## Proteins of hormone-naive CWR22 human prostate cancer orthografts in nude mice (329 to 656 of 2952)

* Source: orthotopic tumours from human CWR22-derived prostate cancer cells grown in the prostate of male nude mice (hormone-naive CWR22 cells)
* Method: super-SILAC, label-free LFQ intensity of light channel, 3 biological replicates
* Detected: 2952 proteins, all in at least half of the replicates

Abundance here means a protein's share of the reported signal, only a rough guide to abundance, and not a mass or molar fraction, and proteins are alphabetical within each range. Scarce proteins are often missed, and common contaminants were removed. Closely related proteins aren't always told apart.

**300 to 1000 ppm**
Lysophosphatidylserine lipase ABHD12 (ABHD12) [Q8N2K0]; 3-ketoacyl-CoA thiolase, peroxisomal (ACAA1) [P09110]; Long-chain specific acyl-CoA dehydrogenase, mitochondrial (ACADL) [P28330]; Short-chain specific acyl-CoA dehydrogenase, mitochondrial (ACADS) [P16219]; Cytoplasmic aconitate hydratase (ACO1) [P21399]; Aminoacylase-1 (ACY1) [Q03154]; Adenosine kinase (ADK) [P55263]; Acylglycerol kinase, mitochondrial (AGK) [Q53H12]; Glycogen debranching enzyme (AGL) [P35573]; 1-acyl-sn-glycerol-3-phosphate acyltransferase epsilon (AGPAT5) [Q9NUQ2]; Anterior gradient protein 2 homolog (AGR2) [O95994]; Aldo-keto reductase family 1 member C3 (AKR1C3) [P42330]; Aldo-keto reductase family 7 member A3 (AKR7A3) [O95154]; CD166 antigen (ALCAM) [Q13740]; Delta-1-pyrroline-5-carboxylate dehydrogenase, mitochondrial (ALDH4A1) [P30038]; Succinate-semialdehyde dehydrogenase, mitochondrial (ALDH5A1) [P51649]; THO complex subunit 4 (ALYREF) [Q86V81].
Annexin A4 (ANXA4) [P09525]; Acylamino-acid-releasing enzyme (APEH) [P13798]; Adipocyte plasma membrane-associated protein (APMAP) [Q9HDC9]; MICOS complex subunit MIC27 (APOOL) [Q6UXV4]; ADP-ribosylation factor 4 (ARF4) [P18085]; Damage-control phosphatase ARMT1 (ARMT1) [Q9H993]; Isoaspartyl peptidase/L-asparaginase (ASRGL1) [Q7L266]; Endoplasmic reticulum transmembrane helix translocase (ATP13A1) [Q9HD20]; Sodium/potassium-transporting ATPase subunit beta-1 (ATP1B1) [P05026]; Sodium/potassium-transporting ATPase subunit beta-3 (ATP1B3) [P54709]; Sarcoplasmic/endoplasmic reticulum calcium ATPase 2 (ATP2A2) [P16615]; ATP synthase peripheral stalk subunit d, mitochondrial (ATP5PD) [O75947]; V-type proton ATPase catalytic subunit A (ATP6V1A) [P38606]; Tyrosine-protein kinase BAZ1B (BAZ1B) [Q9UIG0]; BRCA2 and CDKN1A-interacting protein (BCCIP) [Q9P287]; Bcl-2-like protein 13 (BCL2L13) [Q9BXK5]; D-beta-hydroxybutyrate dehydrogenase, mitochondrial (BDH1) [Q02338].
Bleomycin hydrolase (BLMH) [Q13867]; Biliverdin reductase A (BLVRA) [P53004]; Serine hydrolase BPHL (BPHL) [Q86WA6]; Ribosome biogenesis protein BRX1 homolog (BRIX1) [Q8TDN6]; BRO1 domain-containing protein BROX (BROX) [Q5VW32]; Ester hydrolase C11orf54 (C11orf54) [Q9H0W9]; UPF0598 protein C8orf82 (C8orf82) [Q6P1X6]; Calcyclin-binding protein (CACYBP) [Q9HB71]; Multifunctional protein CAD (CAD) [P27708]; Cullin-associated NEDD8-dissociated protein 1 (CAND1) [Q86VP6]; Calpain-1 catalytic subunit (CAPN1) [P07384]; Probable cysteine--tRNA ligase, mitochondrial (CARS2) [Q9HA77]; Cell cycle and apoptosis regulator protein 2 (CCAR2) [Q8N163]; Mitochondrial potassium channel (CCDC51) [Q96ER9]; T-complex protein 1 subunit beta (CCT2) [P78371]; T-complex protein 1 subunit delta (CCT4) [P50991]; T-complex protein 1 subunit eta (CCT7) [Q99832].
Cadherin-1 (CDH1) [P12830]; CCAAT/enhancer-binding protein zeta (CEBPZ) [Q03701]; Ceramide synthase 2 (CERS2) [Q96G23]; Cofilin-1 (CFL1) [P23528]; Coiled-coil-helix-coiled-coil-helix domain-containing protein 2 (CHCHD2/CHCHD2P9) [Q9Y6H1]; CDGSH iron-sulfur domain-containing protein 2 (CISD2) [Q8N5K1]; Cytoskeleton-associated protein 5 (CKAP5) [Q14008]; Calmegin (CLGN) [O14967]; Chloride intracellular channel protein 1 (CLIC1) [O00299]; Mitochondrial disaggregase (CLPB) [Q9H078]; N-acylneuraminate cytidylyltransferase (CMAS) [Q8NFW8]; Cytochrome c oxidase assembly factor 3 homolog, mitochondrial (COA3) [Q9Y2R0]; Bifunctional coenzyme A synthase (COASY) [Q13057]; Coatomer subunit alpha (COPA) [P53621]; Coatomer subunit beta (COPB1) [P53618]; Cytochrome c oxidase assembly protein COX20, mitochondrial (COX20) [Q5RI15]; Oxygen-dependent coproporphyrinogen-III oxidase, mitochondrial (CPOX) [P36551].
Carnitine O-palmitoyltransferase 1, liver isoform (CPT1A) [P50416]; Carnitine O-palmitoyltransferase 2, mitochondrial (CPT2) [P23786]; Cystatin-B (CSTB) [P04080]; Cancer/testis antigen 1 (CTAG1A) [P78358]; Catenin delta-1 (CTNND1) [O60716]; Cathepsin D (CTSD) [P07339]; Cytochrome b5 (CYB5A) [P00167]; Cytochrome b5 type B (CYB5B) [O43169]; NADH-cytochrome b5 reductase 1 (CYB5R1) [Q9UHQ9]; Small ribosomal subunit protein mS29 (DAP3) [P51398]; N(G),N(G)-dimethylarginine dimethylaminohydrolase 1 (DDAH1) [O94760]; Nucleolar RNA helicase 2 (DDX21) [Q9NR30]; Delta(24)-sterol reductase (DHCR24) [Q15392]; Dehydrogenase/reductase SDR family member 7 (DHRS7) [Q9Y394]; 2-oxoadipate dehydrogenase complex component E1 (DHTKD1) [Q96HY7]; Exosome complex exonuclease RRP44 (DIS3) [Q9Y2L1]; H/ACA ribonucleoprotein complex subunit DKC1 (DKC1) [O60832].
Dihydrolipoyllysine-residue acetyltransferase component of pyruvate dehydrogenase complex, mitochondrial (DLAT) [P10515]; DnaJ homolog subfamily A member 3, mitochondrial (DNAJA3) [Q96EY1]; Aspartyl aminopeptidase (DNPEP) [Q9ULA0]; 5-hydroxymethyl-dUMP N-hydrolase (DNPH1) [O43598]; Thymidylate kinase (DTYMK) [P23919]; 3-beta-hydroxysteroid-Delta(8),Delta(7)-isomerase (EBP) [Q15125]; Enhancer of mRNA-decapping protein 4 (EDC4) [Q6P2E9]; Early endosome antigen 1 (EEA1) [Q15075]; Elongation factor 1-beta (EEF1B2) [P24534]; Interferon-induced, double-stranded RNA-activated protein kinase (EIF2AK2) [P19525]; Eukaryotic translation initiation factor 3 subunit A (EIF3A) [Q14152]; Epoxide hydrolase 1 (EPHX1) [P07099]; ERO1-like protein alpha (ERO1A) [Q96HE7]; Endoplasmic reticulum resident protein 29 (ERP29) [P30040]; Extended synaptotagmin-2 (ESYT2) [A0FGR8]; Fatty acid-binding protein 5 (FABP5) [Q01469]; Fumarylacetoacetase (FAH) [P16930].
Constitutive coactivator of PPAR-gamma-like protein 1 (FAM120A) [Q9NZB2]; Flap endonuclease 1 (FEN1) [P39748]; Filamin-A (FLNA) [P21333]; Fascin (FSCN1) [Q16658]; Far upstream element-binding protein 3 (FUBP3) [Q96I24]; Neutral alpha-glucosidase AB (GANAB) [Q14697]; H/ACA ribonucleoprotein complex subunit 1 (GAR1) [Q9NY12]; 1,4-alpha-glucan-branching enzyme (GBE1) [Q04446]; Golgi-specific brefeldin A-resistance guanine nucleotide exchange factor 1 (GBF1) [Q92538]; Rab GDP dissociation inhibitor alpha (GDI1) [P31150]; Rab GDP dissociation inhibitor beta (GDI2) [P50395]; Gem-associated protein 5 (GEMIN5) [Q8TEQ6]; Glutamine--fructose-6-phosphate aminotransferase [isomerizing] 1 (GFPT1) [Q06210]; GDP-L-fucose synthase (GFUS) [Q13630]; Gamma-glutamylcyclotransferase (GGCT) [O75223]; Growth hormone-inducible transmembrane protein (GHITM) [Q9H3K2]; Glyoxalase domain-containing protein 4 (GLOD4) [Q9HC38].
Glucosamine 6-phosphate N-acetyltransferase (GNPNAT1) [Q96EK6]; Golgin subfamily A member 2 (GOLGA2) [Q08379]; Golgin subfamily A member 3 (GOLGA3) [Q08378]; Glutathione S-transferase Mu 4 (GSTM4) [Q03013]; General transcription factor 3C polypeptide 1 (GTF3C1) [Q12789]; GTP-binding protein 10 (GTPBP10) [A4D1E9]; Beta-glucuronidase (GUSB) [P08236]; Heme-binding protein 2 (HEBP2) [Q9Y5Z4]; Beta-hexosaminidase subunit beta (HEXB) [P07686]; 3-hydroxyisobutyrate dehydrogenase, mitochondrial (HIBADH) [P31937]; Adenosine 5'-monophosphoramidase HINT2 (HINT2) [Q9BX68]; Hexokinase-2 (HK2) [P52789]; Hydroxymethylglutaryl-CoA lyase, mitochondrial (HMGCL) [P35914]; High mobility group nucleosome-binding domain-containing protein 5 (HMGN5) [P82970]; Heterochromatin protein 1-binding protein 3 (HP1BP3) [Q5SSJ5]; Heat shock 70 kDa protein 4 (HSPA4) [P34932]; Heat shock protein beta-6 (HSPB6) [O14558].
Heat shock protein 105 kDa (HSPH1) [Q92598]; Isocitrate dehydrogenase [NAD] subunit beta, mitochondrial (IDH3B) [O43837]; Importin-4 (IPO4) [Q8TEX9]; Isochorismatase domain-containing protein 1 (ISOC1) [Q96CN7]; Far upstream element-binding protein 2 (KHSRP) [Q92945]; Kinesin-1 heavy chain (KIF5B) [P33176]; Kinectin (KTN1) [Q86UP2]; L-2-hydroxyglutarate dehydrogenase, mitochondrial (L2HGDH) [Q9H9P8]; Endoribonuclease LACTB2 (LACTB2) [Q53H82]; Lysosome-associated membrane glycoprotein 2 (LAMP2) [P13473]; Glutathione S-transferase LANCL1 (LANCL1) [O43813]; Cytosol aminopeptidase (LAP3) [P28838]; La-related protein 7 (LARP7) [Q4G0J3]; Leucine--tRNA ligase, mitochondrial (LARS2) [Q15031]; Delta(14)-sterol reductase LBR (LBR) [Q14739]; Galectin-1 (LGALS1) [P09382]; DNA ligase 3 (LIG3) [P49916].
LLGL scribble cell polarity complex component 2 (LLGL2) [Q6P1M3]; Lipopolysaccharide-responsive and beige-like anchor protein (LRBA) [P50851]; Leucine-rich repeat-containing protein 40 (LRRC40) [Q9H9A6]; Cell growth-regulating nucleolar protein (LYAR) [Q9NX58]; Acyl-protein thioesterase 1 (LYPLA1) [O75608]; Lysophospholipase-like protein 1 (LYPLAL1) [Q5VWZ2]; Methionine--tRNA ligase, mitochondrial (MARS2) [Q96GW9]; Malectin (MLEC) [Q14165]; Corrinoid adenosyltransferase MMAB (MMAB) [Q96EY8]; Neprilysin (MME) [P08473]; Methylmalonyl-CoA mutase, mitochondrial (MMUT) [P22033]; Methylthioribose-1-phosphate isomerase (MRI1) [Q9BV20]; Large ribosomal subunit protein uL10m (MRPL10) [Q7Z7H8]; Large ribosomal subunit protein uL3m (MRPL3) [P09001]; Large ribosomal subunit protein mL37 (MRPL37) [Q9BZE1]; Large ribosomal subunit protein uL4m (MRPL4) [Q9BYD3]; Large ribosomal subunit protein mL44 (MRPL44) [Q9H9J2].
Large ribosomal subunit protein mL45 (MRPL45) [Q9BRJ2]; Large ribosomal subunit protein mL46 (MRPL46) [Q9H2W6]; Large ribosomal subunit protein bL9m (MRPL9) [Q9BYD2]; Small ribosomal subunit protein mS22 (MRPS22) [P82650]; Small ribosomal subunit protein mS27 (MRPS27) [Q92552]; Large ribosomal subunit protein mL65 (MRPS30) [Q9NP92]; Protein LYRIC (MTDH) [Q86UE4]; Major vault protein (MVP) [Q14764]; N-alpha-acetyltransferase 25, NatB auxiliary subunit (NAA25) [Q14CX7]; Nicotinamide phosphoribosyltransferase (NAMPT) [P43490]; N-acetylneuraminate-9-phosphate synthase (NANS) [Q9NR45]; Nucleosome assembly protein 1-like 4 (NAP1L4) [Q99733]; Nicotinate phosphoribosyltransferase (NAPRT) [Q6XQN6]; Nuclear autoantigenic sperm protein (NASP) [P49321]; Neural cell adhesion molecule 2 (NCAM2) [O15394]; BOS complex subunit NCLN (NCLN) [Q969V3]; NADH-ubiquinone oxidoreductase chain 5 (ND5) [Q53ZV6].
NADH dehydrogenase [ubiquinone] 1 alpha subcomplex subunit 12 (NDUFA12) [Q9UI09]; NADH dehydrogenase [ubiquinone] 1 alpha subcomplex subunit 13 (NDUFA13) [Q9P0J0]; NADH dehydrogenase [ubiquinone] 1 alpha subcomplex subunit 2 (NDUFA2) [O43678]; NADH dehydrogenase [ubiquinone] 1 alpha subcomplex subunit 8 (NDUFA8) [P51970]; NADH dehydrogenase [ubiquinone] 1 beta subcomplex subunit 4 (NDUFB4) [O95168]; NADH dehydrogenase [ubiquinone] iron-sulfur protein 5 (NDUFS5) [O43920]; NADH dehydrogenase [ubiquinone] flavoprotein 1, mitochondrial (NDUFV1) [P49821]; H/ACA ribonucleoprotein complex subunit 2 (NHP2) [Q9NX24]; Protein Niban 2 (NIBAN2) [Q96TA1]; Omega-amidase NIT2 (NIT2) [Q9NQR4]; nucleoside-diphosphate kinase (NME2) [F6XY72]; BOS complex subunit NOMO2 (NOMO2/NOMO3/NOMO1) [Q5JPE7]; 28S rRNA (cytosine(4447)-C(5))-methyltransferase (NOP2) [P46087]; Nucleoplasmin-3 (NPM3) [O75607]; NAD(P)H dehydrogenase [quinone] 1 (NQO1) [P15559]; 5'-nucleotidase domain-containing protein 1 (NT5DC1) [Q5TFE4]; 5'-nucleotidase domain-containing protein 2 (NT5DC2) [Q9H857].
Nucleobindin-2 (NUCB2) [P80303]; Nuclear migration protein nudC (NUDC) [Q9Y266]; NudC domain-containing protein 1 (NUDCD1) [Q96RS6]; Acyl-coenzyme A diphosphatase NUDT19 (NUDT19) [A8MXV4]; Nuclear pore complex protein Nup133 (NUP133) [Q8WUM0]; Nuclear pore complex protein Nup155 (NUP155) [O75694]; Nuclear pore complex protein Nup50 (NUP50) [Q9UKX7]; Nuclear pore complex protein Nup93 (NUP93) [Q8N1F7]; Nuclear pore complex protein Nup98-Nup96 (NUP98) [P52948]; Nuclear RNA export factor 1 (NXF1) [Q9UBU9]; Ornithine aminotransferase, mitochondrial (OAT) [P04181]; Succinyl-CoA:3-ketoacid coenzyme A transferase 1, mitochondrial (OXCT1) [P55809]; Pyruvate carboxylase, mitochondrial (PC) [P11498]; Programmed cell death protein 4 (PDCD4) [Q53EL6]; 2',5'-phosphodiesterase 12 (PDE12) [Q6L8Q7]; Pyruvate dehydrogenase E1 component subunit beta, mitochondrial (PDHB) [P11177]; Pyruvate dehydrogenase protein X component, mitochondrial (PDHX) [O00330].
Protein disulfide-isomerase A5 (PDIA5) [Q14554]; Pescadillo homolog (PES1) [O00541]; Phosphoribosylformylglycinamidine synthase (PFAS) [O15067]; Prefoldin subunit 1 (PFDN1) [O60925]; ATP-dependent 6-phosphofructokinase, liver type (PFKL) [P17858]; Phosphoglycerate mutase 2 (PGAM2) [P15259]; 6-phosphogluconolactonase (PGLS) [O95336]; Perilipin-3 (PLIN3) [O60664]; Procollagen-lysine,2-oxoglutarate 5-dioxygenase 2 (PLOD2) [O00469]; Multifunctional procollagen lysine hydroxylase and glycosyltransferase LH3 (PLOD3) [O60568]; Plexin-B2 (PLXNB2) [O15031]; Mitochondrial-processing peptidase subunit beta (PMPCB) [O75439]; Phosphomevalonate kinase (PMVK) [Q15126]; Pyridoxine-5'-phosphate oxidase (PNPO) [Q9NVS9]; Serum paraoxonase/arylesterase 2 (PON2) [Q15165]; NADPH--cytochrome P450 reductase (POR) [P16435]; Inorganic pyrophosphatase 2, mitochondrial (PPA2) [Q9H2U2].
Amidophosphoribosyltransferase (PPAT) [Q06203]; Peptidyl-prolyl cis-trans isomerase A (PPIA) [P62937]; Peroxiredoxin-4 (PRDX4) [Q13162]; cAMP-dependent protein kinase type II-alpha regulatory subunit (PRKAR2A) [P13861]; Phosphoserine aminotransferase (PSAT1) [Q9Y617]; 26S proteasome non-ATPase regulatory subunit 5 (PSMD5) [Q16401]; 26S proteasome non-ATPase regulatory subunit 8 (PSMD8) [P48556]; Proteasome activator complex subunit 1 (PSME1) [Q06323]; Proteasome activator complex subunit 2 (PSME2) [Q9UL46]; Small ribosomal subunit protein mS39 (PTCD3) [Q96EY7]; Pumilio homolog 3 (PUM3) [Q15397]; Pseudouridylate synthase 7 homolog (PUS7) [Q96PZ0]; Ran GTPase-activating protein 1 (RANGAP1) [P46060]; RNA-binding protein 28 (RBM28) [Q9NW13]; RNA-binding protein 3 (RBM3) [P98179]; Replication factor C subunit 3 (RFC3) [P40938]; Large ribosomal subunit protein eL13 (RPL13) [P26373].
Large ribosomal subunit protein eL29 (RPL29) [P47914]; Large ribosomal subunit protein uL30 (RPL7) [P18124]; Large ribosomal subunit protein uL6 (RPL9) [P32969]; Dolichyl-diphosphooligosaccharide--protein glycosyltransferase subunit 2 (RPN2) [P04844]; Ribonucleoside-diphosphate reductase large subunit (RRM1) [P23921]; Ribosomal RNA processing protein 1 homolog B (RRP1B) [Q14684]; Ribosome biogenesis regulatory protein homolog (RRS1) [Q15050]; Deoxynucleoside triphosphate triphosphohydrolase SAMHD1 (SAMHD1) [Q9Y3Z3]; Specifically androgen-regulated gene protein (SARG) [Q9BW04]; NAD(+) hydrolase SARM1 (SARM1) [Q6SZW1]; Serine--tRNA ligase, cytoplasmic (SARS1) [P49591]; Serine--tRNA ligase, mitochondrial (SARS2) [Q9NP81]; Secretory carrier-associated membrane protein 1 (SCAMP1) [O15126]; Lysosome membrane protein 2 (SCARB2) [Q14108]; Saccharopine dehydrogenase-like oxidoreductase (SCCPDH) [Q8NBX0]; Succinate dehydrogenase cytochrome b560 subunit, mitochondrial (SDHC) [Q99643]; Protein transport protein Sec31A (SEC31A) [O94979].
Sideroflexin-3 (SFXN3) [Q9BWM7]; Serine hydroxymethyltransferase, cytosolic (SHMT1) [P34896]; Sigma non-opioid intracellular receptor 1 (SIGMAR1) [Q99720]; Tricarboxylate transport protein, mitochondrial (SLC25A1) [P53007]; Mitochondrial 2-oxoglutarate/malate carrier protein (SLC25A11) [Q02978]; Mitochondrial glutamate carrier 1 (SLC25A22) [Q9H936]; U1 small nuclear ribonucleoprotein A (SNRPA) [P09012]; Sorting nexin-1 (SNX1) [Q13596]; Superoxide dismutase [Cu-Zn] (SOD1) [P00441]; Spatacsin (SPG11) [Q96JI7]; Signal recognition particle 9 kDa protein (SRP9) [P49458]; Signal recognition particle receptor subunit beta (SRPRB) [Q9Y5M8]; Serine/arginine-rich splicing factor 9 (SRSF9) [Q13242]; Translocon-associated protein subunit delta (SSR4) [P51571]; Metalloreductase STEAP2 (STEAP2) [Q8NFT2]; Stress-induced-phosphoprotein 1 (STIP1) [P31948]; SUN domain-containing protein 2 (SUN2) [Q9UH99].
FACT complex subunit SPT16 (SUPT16H) [Q9Y5B9]; Synaptogyrin-2 (SYNGR2) [O43760]; Transaldolase (TALDO1) [P37837]; Threonine--tRNA ligase 1, cytoplasmic (TARS1) [P26639]; Tubulin-folding cofactor B (TBCB) [Q99426]; Tubulin-specific chaperone E (TBCE) [Q15813]; Transducin beta-like protein 3 (TBL3) [Q12788]; FAST kinase domain-containing protein 4 (TBRG4) [Q969Z0]; T-complex protein 1 subunit alpha (TCP1) [P17987]; Testis-expressed protein 10 (TEX10) [Q9NXF1]; Thyroid hormone receptor-associated protein 3 (THRAP3) [Q9Y2W1]; THUMP domain-containing protein 1 (THUMPD1) [Q9NXG2]; Voltage-gated monoatomic cation channel TMEM109 (TMEM109) [Q9BVC6]; Transmembrane protein 33 (TMEM33) [P57088]; Transmembrane protein 70, mitochondrial (TMEM70) [Q9BUB7]; Thioredoxin-related transmembrane protein 1 (TMX1) [Q9H3N1]; Mitochondrial import receptor subunit TOM40 homolog (TOMM40) [O96008].
Mitochondrial import receptor subunit TOM70 (TOMM70) [O94826]; DNA topoisomerase 1 (TOP1) [P11387]; EKC/KEOPS complex subunit TP53RK (TP53RK) [Q96S44]; E3 ubiquitin-protein ligase TRIM36 (TRIM36) [Q9NQ86]; tRNA methyltransferase 10 homolog C (TRMT10C) [Q7L0Y3]; Thioredoxin (TXN) [P10599]; Thioredoxin domain-containing protein 17 (TXNDC17) [Q9BRA2]; Ubiquitin-like modifier-activating enzyme 5 (UBA5) [Q9GZZ9]; E3 UFM1-protein ligase 1 (UFL1) [O94874]; UDP-glucose:glycoprotein glucosyltransferase 1 (UGGT1) [Q9NYU2]; Cytochrome b-c1 complex subunit 9 (UQCR10) [Q9UDW1]; Cytochrome b-c1 complex subunit 8 (UQCRQ) [O14949]; General vesicular transport factor p115 (USO1) [O60763]; Synaptic vesicle membrane protein VAT-1 homolog (VAT1) [Q99536]; WD repeat-containing protein 36 (WDR36) [Q8NI36]; Xaa-Pro aminopeptidase 1 (XPNPEP1) [Q9NQW7]; Exportin-T (XPOT) [O43592].
Tyrosine--tRNA ligase, cytoplasmic (YARS1) [P54577]; Tyrosine--tRNA ligase, mitochondrial (YARS2) [Q9Y2Z4]; Zinc finger and BTB domain-containing protein 10 (ZBTB10) [Q96DT7]; Zinc finger CCCH-type antiviral protein 1 (ZC3HAV1) [Q7Z2W4]; Centromere/kinetochore protein zw10 homolog (ZW10) [O43264].